# Proteome of the uninfected mouse PMJ2R macrophage cell line after two days in culture [1-184 of 369]

PMJ2R is a mouse macrophage line made by immortalizing peritoneal macrophages from an adult female C57BL/6J mouse with the J2 retrovirus. These cells were grown in RPMI 1640 with fetal bovine serum and served as the uninfected control in a study of tick-borne encephalitis virus infection. Tick-borne encephalitis virus is a flavivirus that can replicate in macrophages. This sample was taken after two days of culture without virus.

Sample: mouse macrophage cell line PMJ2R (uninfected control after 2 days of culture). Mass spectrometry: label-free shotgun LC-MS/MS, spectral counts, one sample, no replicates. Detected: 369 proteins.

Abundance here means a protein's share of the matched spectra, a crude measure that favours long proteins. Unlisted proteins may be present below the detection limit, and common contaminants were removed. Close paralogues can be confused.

• Pkm (Pyruvate kinase PKM) — 2.6%
• Eno1 (Alpha-enolase) — 1.9%
• Actg1 (Actin, cytoplasmic 2) — 1.8%
• Hspd1 (60 kDa heat shock protein, mitochondrial) — 1.7%
• Ahnak (AHNAK nucleoprotein) — 1.7%
• Pgk1 (Phosphoglycerate kinase 1) — 1.5%
• Lcp1 (Plastin-2) — 1.4%
• Hspa8 (Heat shock cognate 71 kDa protein) — 1.4%
• H4c1 (Histone H4) — 1.4%
• Hsp90ab1 (Heat shock protein HSP 90-beta) — 1.3%
• H2bc4 (Histone H2B type 1-C/E/G) — 1.1%
• Cfl1 (Cofilin-1) — 1%
• Atp5f1b (ATP synthase F(1) complex catalytic subunit beta, mitochondrial) — 1%
• Gapdh (Glyceraldehyde-3-phosphate dehydrogenase) — 0.94%
• Eef1a1 (Elongation factor 1-alpha 1) — 0.92%
• Tubb5 (Tubulin beta-5 chain) — 0.92%
• Myh9 (Myosin-9) — 0.92%
• Ncl (Nucleolin) — 0.86%
• Aldoa (Fructose-bisphosphate aldolase A) — 0.83%
• H2ax (Histone H2AX) — 0.8%
• Eef2 (Elongation factor 2) — 0.8%
• Tpi1 (Triosephosphate isomerase) — 0.75%
• Atp5f1a (ATP synthase F(1) complex subunit alpha, mitochondrial) — 0.69%
• Tkt (Transketolase) — 0.67%
• Ldha (L-lactate dehydrogenase A chain) — 0.67%
• Mdh2 (Malate dehydrogenase, mitochondrial) — 0.64%
• Tuba1b (Tubulin alpha-1B chain) — 0.64%
• Cltc (Clathrin heavy chain 1) — 0.64%
• Pfn1 (Profilin-1) — 0.58%
• Vim (Vimentin) — 0.58%
• Pgam1 (Phosphoglycerate mutase 1) — 0.56%
• Rps3 (Small ribosomal subunit protein uS3) — 0.56%
• Hnrnpk (Heterogeneous nuclear ribonucleoprotein K) — 0.56%
• Gm6793 (Heterogeneous nuclear ribonucleoprotein A3) — 0.56%
• Hspa9 (Stress-70 protein, mitochondrial) — 0.56%
• Ywhaz (14-3-3 protein zeta/delta) — 0.56%
• H3c2 (Histone H3.2) — 0.56%
• Hspa5 (Endoplasmic reticulum chaperone BiP) — 0.53%
• Msn (Moesin) — 0.53%
• Npm1 (Nucleophosmin) — 0.53%
• Slc25a5 (ADP/ATP translocase 2) — 0.53%
• Rps27a (Ubiquitin-ribosomal protein eS31 fusion protein) — 0.47%
• Gpi (Glucose-6-phosphate isomerase) — 0.47%
• Hspa4 (Heat shock 70 kDa protein 4) — 0.47%
• Anxa2 (Annexin A2) — 0.44%
• Ddx3x (ATP-dependent RNA helicase DDX3X) — 0.44%
• Cct3 (T-complex protein 1 subunit gamma) — 0.44%
• Ppia (Peptidyl-prolyl cis-trans isomerase A) — 0.44%
• Gsn (Gelsolin) — 0.42%
• P4hb (Protein disulfide-isomerase) — 0.42%
• Hnrnpa2b1 (Heterogeneous nuclear ribonucleoproteins A2/B1) — 0.42%
• Got2 (Aspartate aminotransferase, mitochondrial) — 0.42%
• Cap1 (Adenylyl cyclase-associated protein 1) — 0.42%
• Prdx1 (Peroxiredoxin-1) — 0.42%
• Ran (GTP-binding nuclear protein Ran) — 0.42%
• Tln1 (Talin-1) — 0.39%
• Cct8 (T-complex protein 1 subunit theta) — 0.39%
• Cct2 (T-complex protein 1 subunit beta) — 0.36%
• Hnrnpm (Heterogeneous nuclear ribonucleoprotein M) — 0.36%
• Rpl4 (Large ribosomal subunit protein uL4) — 0.36%
• Tagln2 (Transgelin-2) — 0.36%
• Hspe1 (10 kDa heat shock protein, mitochondrial) — 0.36%
• Capg (Macrophage-capping protein) — 0.36%
• Eef1g (Elongation factor 1-gamma) — 0.33%
• Hnrnpu (Heterogeneous nuclear ribonucleoprotein U) — 0.33%
• H1-2 (Histone H1.2) — 0.33%
• Stip1 (Stress-induced-phosphoprotein 1) — 0.33%
• Aldh2 (Aldehyde dehydrogenase, mitochondrial) — 0.33%
• Rpl18 (Large ribosomal subunit protein eL18) — 0.31%
• Ywhae (14-3-3 protein epsilon) — 0.31%
• Anxa5 (Annexin A5) — 0.31%
• Fh (Fumarate hydratase, mitochondrial) — 0.31%
• Lmna (Prelamin-A/C) — 0.31%
• Rps2 (Small ribosomal subunit protein uS5) — 0.31%
• Hsp90aa1 (Heat shock protein HSP 90-alpha) — 0.31%
• Phgdh (D-3-phosphoglycerate dehydrogenase) — 0.28%
• Eif4a1 (Eukaryotic initiation factor 4A-I) — 0.28%
• Arhgdia (Rho GDP-dissociation inhibitor 1) — 0.28%
• Ddx39b (Spliceosome RNA helicase Ddx39b) — 0.28%
• Ptprc (Receptor-type tyrosine-protein phosphatase C) — 0.28%
• Cct4 (T-complex protein 1 subunit delta) — 0.28%
• Rpl6 (Large ribosomal subunit protein eL6) — 0.28%
• Canx (Calnexin) — 0.28%
• Aco2 (Aconitate hydratase, mitochondrial) — 0.28%
• Hk2 (Hexokinase-2) — 0.28%
• Ndrg1 (Protein NDRG1) — 0.25%
• Pgd (6-phosphogluconate dehydrogenase, decarboxylating) — 0.25%
• Rhoa (Transforming protein RhoA) — 0.25%
• Serbp1 (SERPINE1 mRNA-binding protein 1) — 0.25%
• Rack1 (Small ribosomal subunit protein RACK1) — 0.25%
• Pa2g4 (Proliferation-associated protein 2G4) — 0.25%
• Rpl7a (Large ribosomal subunit protein eL8) — 0.25%
• Phb2 (Prohibitin-2) — 0.25%
• Uba1 (Ubiquitin-like modifier-activating enzyme 1) — 0.25%
• Mthfd1l (Monofunctional C1-tetrahydrofolate synthase, mitochondrial) — 0.25%
• Snd1 (Staphylococcal nuclease domain-containing protein 1) — 0.25%
• Set (Protein SET) — 0.25%
• Hnrnpd (Heterogeneous nuclear ribonucleoprotein D0) — 0.25%
• Coro1a (Coronin-1A) — 0.25%
• Prdx6 (Peroxiredoxin-6) — 0.25%
• Vars1 (Valine--tRNA ligase) — 0.25%
• Mybbp1a (Myb-binding protein 1A) — 0.25%
• Aldoc (Fructose-bisphosphate aldolase C) — 0.25%
• Rab14 (Ras-related protein Rab-14) — 0.22%
• Srsf1 (Serine/arginine-rich splicing factor 1) — 0.22%
• Pdia6 (Protein disulfide-isomerase A6) — 0.22%
• Cct6a (T-complex protein 1 subunit zeta) — 0.22%
• Ywhag (14-3-3 protein gamma) — 0.22%
• Vdac2 (Non-selective voltage-gated ion channel VDAC2) — 0.22%
• Rbmxl1 (RNA binding motif protein, X-linked-like-1) — 0.22%
• Rps8 (Small ribosomal subunit protein eS8) — 0.22%
• Hsp90b1 (Endoplasmin) — 0.22%
• Hnrnpa1 (Heterogeneous nuclear ribonucleoprotein A1) — 0.22%
• Pdia3 (Protein disulfide-isomerase A3) — 0.22%
• Phb1 (Prohibitin 1) — 0.22%
• Vcp (Transitional endoplasmic reticulum ATPase) — 0.22%
• Etfa (Electron transfer flavoprotein subunit alpha, mitochondrial) — 0.22%
• Nme1 (Nucleoside diphosphate kinase A) — 0.22%
• Rpl5 (Large ribosomal subunit protein uL18) — 0.22%
• Eef1d (Elongation factor 1-delta) — 0.22%
• Hnrnpf (Heterogeneous nuclear ribonucleoprotein F) — 0.22%
• Rps5 (Small ribosomal subunit protein uS7) — 0.22%
• Nop56 (Nucleolar protein 56) — 0.19%
• Tmpo (Lamina-associated polypeptide 2, isoforms beta/delta/epsilon/gamma) — 0.19%
• Idh3a (Isocitrate dehydrogenase [NAD] subunit alpha, mitochondrial) — 0.19%
• Shmt2 (Serine hydroxymethyltransferase, mitochondrial) — 0.19%
• Parp1 (Poly [ADP-ribose] polymerase 1) — 0.19%
• Rpsa (Small ribosomal subunit protein uS2) — 0.19%
• Rps3a (Small ribosomal subunit protein eS1) — 0.19%
• H1-5 (Histone H1.5) — 0.19%
• Lgals3 (Galectin-3) — 0.19%
• Rps18 (Small ribosomal subunit protein uS13) — 0.19%
• Pck2 (Phosphoenolpyruvate carboxykinase [GTP], mitochondrial) — 0.19%
• Dhx9 (ATP-dependent RNA helicase A) — 0.19%
• Aldh18a1 (Delta-1-pyrroline-5-carboxylate synthase) — 0.19%
• Hnrnpab (Heterogeneous nuclear ribonucleoprotein A/B) — 0.19%
• Fbl (rRNA 2'-O-methyltransferase fibrillarin) — 0.19%
• Rps28 (Small ribosomal subunit protein eS28) — 0.19%
• Apex1 (DNA repair nuclease/redox regulator APEX1) — 0.19%
• Rps19 (Small ribosomal subunit protein eS19) — 0.19%
• Tardbp (TAR DNA-binding protein 43) — 0.17%
• Anp32b (Acidic leucine-rich nuclear phosphoprotein 32 family member B) — 0.17%
• Eef1b (Elongation factor 1-beta) — 0.17%
• Rpl23 (Large ribosomal subunit protein uL14) — 0.17%
• Hnrnpl (Heterogeneous nuclear ribonucleoprotein L) — 0.17%
• Gnb2 (Guanine nucleotide-binding protein G(I)/G(S)/G(T) subunit beta-2) — 0.17%
• Rps6 (Small ribosomal subunit protein eS6) — 0.17%
• Rps13 (Small ribosomal subunit protein uS15) — 0.17%
• Lsp1 (Lymphocyte-specific protein 1) — 0.17%
• Rpl27a (Large ribosomal subunit protein uL15) — 0.17%
• Tcp1 (T-complex protein 1 subunit alpha) — 0.17%
• Got1 (Aspartate aminotransferase, cytoplasmic) — 0.17%
• Trim28 (Transcription intermediary factor 1-beta) — 0.17%
• Actn1 (Alpha-actinin-1) — 0.17%
• Hadha (Trifunctional enzyme subunit alpha, mitochondrial) — 0.17%
• Plec (Plectin) — 0.17%
• Ak2 (Adenylate kinase 2, mitochondrial) — 0.17%
• Cad (Multifunctional protein CAD) — 0.17%
• Ahcy (Adenosylhomocysteinase) — 0.17%
• Rpl30 (Large ribosomal subunit protein eL30) — 0.17%
• Arf1 (ADP-ribosylation factor 1) — 0.17%
• Eif2s1 (Eukaryotic translation initiation factor 2 subunit 1) — 0.17%
• Ganab (Neutral alpha-glucosidase AB) — 0.17%
• Nono (Non-POU domain-containing octamer-binding protein) — 0.17%
• Isyna1 (Inositol-3-phosphate synthase 1) — 0.17%
• Pfkp (ATP-dependent 6-phosphofructokinase, platelet type) — 0.17%
• Hnrnpul2 (Heterogeneous nuclear ribonucleoprotein U-like protein 2) — 0.17%
• Atp6v1b2 (V-type proton ATPase subunit B, brain isoform) — 0.17%
• Ssb (Lupus La protein homolog) — 0.17%
• Ywhaq (14-3-3 protein theta) — 0.17%
• Nop58 (Nucleolar protein 58) — 0.17%
• Txn (Thioredoxin) — 0.14%
• gag-pro-pol (Gag-Pol polyprotein) — 0.14%
• Hmgb1 (High mobility group protein B1) — 0.14%
• Ctsa (Lysosomal protective protein) — 0.14%
• Rars1 (Arginine--tRNA ligase, cytoplasmic) — 0.14%
• Rpl15 (Large ribosomal subunit protein eL15) — 0.14%
• Actr3 (Actin-related protein 3) — 0.14%
• Yars1 (Tyrosine--tRNA ligase, cytoplasmic) — 0.14%
• Fermt3 (Fermitin family homolog 3) — 0.14%
• H1-4 (Histone H1.4) — 0.14%
• Acat1 (Acetyl-CoA acetyltransferase, mitochondrial) — 0.14%
• Rpl17 (Large ribosomal subunit protein uL22) — 0.14%
• Hmgb2 (High mobility group protein B2) — 0.14%

The most abundant proteins are glycolytic enzymes (pyruvate kinase, enolase, phosphoglycerate kinase, GAPDH, aldolase, triosephosphate isomerase, lactate dehydrogenase), chaperones, histones and cytoskeletal proteins, as expected for a fast-growing cultured line. Plastin-2, an actin-bundling protein largely restricted to leukocytes, ranks near the top, consistent with the macrophage origin of the cells.